## Bos taurus IFIT1 (Interferon induced protein with tetratricopeptide repeats 1)

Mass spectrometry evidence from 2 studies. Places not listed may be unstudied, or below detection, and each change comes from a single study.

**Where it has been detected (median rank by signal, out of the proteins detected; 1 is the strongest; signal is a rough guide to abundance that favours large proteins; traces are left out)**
* MDBK cells (Bos taurus with Caprine alphaherpesvirus 1) [#180 of 3100 (1 study)]
* MDBK cells [#930 of 3100 (1 study)]
* milk somatic cells [#790 of 1500 (1 study)]